## 20:0-AMP

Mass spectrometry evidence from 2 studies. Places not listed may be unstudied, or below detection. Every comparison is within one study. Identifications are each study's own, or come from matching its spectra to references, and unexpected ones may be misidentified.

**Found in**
  PANC-1 cells (Homo sapiens) — 2 studies
  MIA PaCa-2 cells (Homo sapiens) — 1 study

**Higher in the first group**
  SCD1 knockdown vs non-targeting siRNA — human MiaPaCa2 pancreatic cancer cells — 5.9x (n=3)
  gemcitabine-resistant vs parental control cells, both with non-targeting siRNA — human MiaPaCa2 pancreatic cancer cells — 3.7x (n=3)